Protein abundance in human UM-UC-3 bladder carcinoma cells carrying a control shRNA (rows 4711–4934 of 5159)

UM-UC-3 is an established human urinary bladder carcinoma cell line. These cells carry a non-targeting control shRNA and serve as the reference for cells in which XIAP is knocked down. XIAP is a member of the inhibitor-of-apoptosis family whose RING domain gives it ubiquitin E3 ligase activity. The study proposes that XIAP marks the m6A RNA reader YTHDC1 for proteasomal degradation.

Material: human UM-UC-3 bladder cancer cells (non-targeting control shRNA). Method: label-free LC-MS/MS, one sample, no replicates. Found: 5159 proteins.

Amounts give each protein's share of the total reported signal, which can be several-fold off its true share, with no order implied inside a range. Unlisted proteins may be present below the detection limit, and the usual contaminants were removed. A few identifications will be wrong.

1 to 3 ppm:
ABI2 – Abl interactor 2
ABL2 – Tyrosine-protein kinase ABL2
ACTR5 – Actin-related protein 5
ACTR6 – Actin-related protein 6
ACVR1 – Activin receptor type-1
ADO – 2-aminoethanethiol dioxygenase
AFG1L – AFG1-like ATPase
AGO3 – Protein argonaute-3
AKAP13 – A-kinase anchor protein 13
ANKMY2 – Ankyrin repeat and MYND domain-containing protein 2
AP1S2 – AP-1 complex subunit sigma-2
AP4B1 – AP-4 complex subunit beta-1
APOOL – MICOS complex subunit MIC27
ARHGEF11 – Rho guanine nucleotide exchange factor 11
ARL6 – ADP-ribosylation factor-like protein 6
ARMCX5 – Armadillo repeat-containing X-linked protein 5
ARNT – Aryl hydrocarbon receptor nuclear translocator
ATAD5 – ATPase family AAA domain-containing protein 5
AUH – Methylglutaconyl-CoA hydratase, mitochondrial
AVL9 – Late secretory pathway protein AVL9 homolog
B3GAT3 – Galactosylgalactosylxylosylprotein 3-beta-glucuronosyltransferase 3
B4GALNT1 – Beta-1,4 N-acetylgalactosaminyltransferase 1
BAP1 – Ubiquitin carboxyl-terminal hydrolase BAP1
BCKDHB – 2-oxoisovalerate dehydrogenase subunit beta, mitochondrial
BEND3 – BEN domain-containing protein 3
BLM – RecQ-like DNA helicase BLM
BORCS5 – BLOC-1-related complex subunit 5
BRD1 – Bromodomain-containing protein 1
BRIP1 – Fanconi anemia group J protein
BTN2A1 – Butyrophilin subfamily 2 member A1
C2orf76 – UPF0538 protein C2orf76
CACNA2D1 – Voltage-dependent calcium channel subunit alpha-2/delta-1
CAMLG – Guided entry of tail-anchored proteins factor CAMLG
CARS2 – Probable cysteine--tRNA ligase, mitochondrial
CCNY – Cyclin-Y
CDC7 – Cell division cycle 7-related protein kinase
CDK5RAP2 – CDK5 regulatory subunit-associated protein 2
CEP192 – Centrosomal protein of 192 kDa
CEP78 – Centrosomal protein of 78 kDa
CERS5 – Ceramide synthase 5
CLCN3 – H(+)/Cl(-) exchange transporter 3
CLCN6 – H(+)/Cl(-) exchange transporter 6
CLU – Clusterin
CNOT11 – CCR4-NOT transcription complex subunit 11
CRADD – Death domain-containing protein CRADD
CSNK1G1 – Casein kinase I isoform gamma-1
CSNK1G3 – Casein kinase I isoform gamma-3
CYB5R4 – Cytochrome b5 reductase 4
DCP1B – mRNA-decapping enzyme 1B
DENND10 – DENN domain-containing protein 10
DENND4A – C-myc promoter-binding protein
DIP2A – Disco-interacting protein 2 homolog A
DIS3L2 – DIS3-like exonuclease 2
DNA2 – DNA replication ATP-dependent helicase/nuclease DNA2
DNAJC14 – DnaJ homolog subfamily C member 14
DNAJC17 – DnaJ homolog subfamily C member 17
DNAL1 – Dynein axonemal light chain 1
DNASE1L1 – Deoxyribonuclease-1-like 1
DTX3L – E3 ubiquitin-protein ligase DTX3L
DYM – Dymeclin
EHD3 – EH domain-containing protein 3
EMSY – BRCA2-interacting transcriptional repressor EMSY
ENDOD1 – Endonuclease domain-containing 1 protein
EPG5 – Ectopic P granules protein 5 homolog
FAM241A – Uncharacterized protein FAM241A
FRMD4A – FERM domain-containing protein 4A
FSAF1 – 40S small subunit processome assembly factor 1
FTSJ1 – tRNA (cytidine(32)/guanosine(34)-2'-O)-methyltransferase
GDAP1 – Ganglioside-induced differentiation-associated protein 1
GFER – FAD-linked sulfhydryl oxidase ALR
GGA1 – ADP-ribosylation factor-binding protein GGA1
GNPDA2 – Glucosamine-6-phosphate deaminase 2
GPR108 – Protein GPR108
GSTZ1 – Maleylacetoacetate isomerase
GTF3A – Transcription factor IIIA
HMGN5 – High mobility group nucleosome-binding domain-containing protein 5
HSP90AA4P – Putative heat shock protein HSP 90-alpha A4
IFRD1 – Interferon-related developmental regulator 1
IFT122 – Intraflagellar transport protein 122 homolog
IFT74 – Intraflagellar transport protein 74 homolog
IMPACT – Protein IMPACT
INTS12 – Integrator complex subunit 12
INTS8 – Integrator complex subunit 8
IRF2BPL – Probable E3 ubiquitin-protein ligase IRF2BPL
ITSN2 – Intersectin-2
IWS1 – Protein IWS1 homolog
JUND – Transcription factor JunD
KAT8 – Histone acetyltransferase KAT8
KDELR2 – ER lumen protein-retaining receptor 2
KDM2B – Lysine-specific demethylase 2B
KDM4A – Lysine-specific demethylase 4A
KIAA1217 – Sickle tail protein homolog
KIF14 – Kinesin-like protein KIF14
KIF3B – Kinesin-like protein KIF3B
KLHL9 – Kelch-like protein 9
KPNA5 – Importin subunit alpha-6
L1RE1 – LINE-1 retrotransposable element ORF1 protein
MAGEA6 – Melanoma-associated antigen 6
MAP2K7 – Dual specificity mitogen-activated protein kinase kinase 7
MBD1 – Methyl-CpG-binding domain protein 1
MBD3 – Methyl-CpG-binding domain protein 3
MEX3D – RNA-binding protein MEX3D
MIA3 – Transport and Golgi organization protein 1 homolog
MMACHC – Cyanocobalamin reductase / alkylcobalamin dealkylase
MMADHC – Cobalamin trafficking protein CblD
MOSPD2 – Motile sperm domain-containing protein 2
MRPL42 – Large ribosomal subunit protein mL42
MRPL57 – Large ribosomal subunit protein mL63
MTA3 – Metastasis-associated protein MTA3
MTMR2 – Phosphatidylinositol-3,5-bisphosphate 3-phosphatase MTMR2
MTMR3 – Phosphatidylinositol-3,5-bisphosphate 3-phosphatase MTMR3
NAA16 – N-alpha-acetyltransferase 16, NatA auxiliary subunit
NAA30 – N-alpha-acetyltransferase 30
NCKIPSD – NCK-interacting protein with SH3 domain
NCOA2 – Nuclear receptor coactivator 2
NEK3 – Serine/threonine-protein kinase Nek3
NEURL4 – Neuralized-like protein 4
NFX1 – Transcriptional repressor NF-X1
NIPSNAP3A – Protein NipSnap homolog 3A
NOCT – Nocturnin
NOTCH2 – Neurogenic locus notch homolog protein 2
NSUN6 – tRNA (cytosine(72)-C(5))-methyltransferase NSUN6
NT5DC2 – 5'-nucleotidase domain-containing protein 2
NUBPL – Iron-sulfur cluster transfer protein NUBPL
NUDT12 – NAD-capped RNA hydrolase NUDT12
NUFIP1 – FMR1-interacting protein NUFIP1
NUP42 – Nucleoporin NUP42
OARD1 – ADP-ribose glycohydrolase OARD1
OMA1 – Metalloendopeptidase OMA1, mitochondrial
ORC6 – Origin recognition complex subunit 6
OSTF1 – Osteoclast-stimulating factor 1
OXSM – 3-oxoacyl-[acyl-carrier-protein] synthase, mitochondrial
PALS1 – Protein PALS1
PCNT – Pericentrin
PEX16 – Peroxisomal membrane protein PEX16
PHC3 – Polyhomeotic-like protein 3
PKMYT1 – Membrane-associated tyrosine- and threonine-specific cdc2-inhibitory kinase
PLXNA1 – Plexin-A1
POLB – DNA polymerase beta
POLG2 – DNA polymerase subunit gamma-2
PPOX – Protoporphyrinogen oxidase
PPP1R35 – Protein phosphatase 1 regulatory subunit 35
PPP2R2D – Serine/threonine-protein phosphatase 2A 55 kDa regulatory subunit B delta isoform
PRDM10 – PR domain zinc finger protein 10
PSRC1 – Proline/serine-rich coiled-coil protein 1
PTCD2 – Pentatricopeptide repeat-containing protein 2, mitochondrial
PTPN9 – Tyrosine-protein phosphatase non-receptor type 9
PUS7L – Pseudouridylate synthase PUS7L
RAB3A – Ras-related protein Rab-3A
RABL2B – Rab-like protein 2B
RAD51AP1 – RAD51-associated protein 1
RASA2 – Ras GTPase-activating protein 2
RBM45 – RNA-binding protein 45
RBM4B – RNA-binding protein 4B
RC3H1 – Roquin-1
REPIN1 – DNA-binding protein REPIN1
RERE – Arginine-glutamic acid dipeptide repeats protein
RFX5 – DNA-binding protein RFX5
RFX7 – DNA-binding protein RFX7
RGPD5 – RANBP2-like and GRIP domain-containing protein 5/6
RPS6KA1 – Ribosomal protein S6 kinase alpha-1
RPS6KB2 – Ribosomal protein S6 kinase beta-2
RPUSD3 – Mitochondrial mRNA pseudouridine synthase RPUSD3
RUFY2 – RUN and FYVE domain-containing protein 2
RYBP – RING1 and YY1-binding protein
SCFD2 – Sec1 family domain-containing protein 2
SELENOS – Selenoprotein S
SENP1 – Sentrin-specific protease 1
SETDB1 – Histone-lysine N-methyltransferase SETDB1
SHARPIN – Sharpin
SIK3 – Serine/threonine-protein kinase SIK3
SMC5 – Structural maintenance of chromosomes protein 5
SMG1 – Serine/threonine-protein kinase SMG1
SMYD4 – Protein-lysine N-methyltransferase SMYD4
SNX14 – Sorting nexin-14
SNX33 – Sorting nexin-33
SPAST – Spastin
SPECC1 – Cytospin-B
SRGAP2 – SLIT-ROBO Rho GTPase-activating protein 2
STARD13 – StAR-related lipid transfer protein 13
STK38L – Serine/threonine-protein kinase 38-like
STX3 – Syntaxin-3
SUPT7L – STAGA complex 65 subunit gamma
SURF1 – Surfeit locus protein 1
TAF1C – TATA box-binding protein-associated factor RNA polymerase I subunit C
TAF1L – Transcription initiation factor TFIID subunit 1-like
TAF7 – Transcription initiation factor TFIID subunit 7
TANGO6 – Transport and Golgi organization protein 6 homolog
TBC1D22A – TBC1 domain family member 22A
THAP11 – THAP domain-containing protein 11
TIMP1 – Metalloproteinase inhibitor 1
TMBIM1 – Protein lifeguard 3
TMEM131 – Transmembrane protein 131
TMEM237 – Transmembrane protein 237
TMEM38B – Trimeric intracellular cation channel type B
TMEM9B – Transmembrane protein 9B
TNFRSF10B – Tumor necrosis factor receptor superfamily member 10B
TNRC6B – Trinucleotide repeat-containing gene 6B protein
TOM1L1 – TOM1-like protein 1
TOR1B – Torsin-1B
TRIM7 – E3 ubiquitin-protein ligase TRIM7
TRMT12 – tRNA wybutosine-synthesizing protein 2 homolog
TRMU – Mitochondrial tRNA-specific 2-thiouridylase 1
TTC38 – Tetratricopeptide repeat protein 38
TTC5 – Tetratricopeptide repeat protein 5
TWNK – Twinkle mtDNA helicase
UBE2F – NEDD8-conjugating enzyme UBE2F
UBE2R2 – Ubiquitin-conjugating enzyme E2 R2
UBXN6 – UBX domain-containing protein 6
UEVLD – Ubiquitin-conjugating enzyme E2 variant 3
UNK – RING finger protein unkempt homolog
UPF3B – Regulator of nonsense transcripts 3B
USP11 – Ubiquitin carboxyl-terminal hydrolase 11
VANGL1 – Vang-like protein 1
VPS41 – Vacuolar protein sorting-associated protein 41 homolog
XRCC3 – DNA repair protein XRCC3
XXYLT1 – Xyloside xylosyltransferase 1
ZCCHC17 – Zinc finger CCHC domain-containing protein 17
ZFAND2B – AN1-type zinc finger protein 2B
ZHX3 – Zinc fingers and homeoboxes protein 3
ZKSCAN8 – Zinc finger protein with KRAB and SCAN domains 8
ZMYND8 – MYND-type zinc finger-containing chromatin reader ZMYND8
ZNF385D – Zinc finger protein 385D
ZNHIT2 – Zinc finger HIT domain-containing protein 2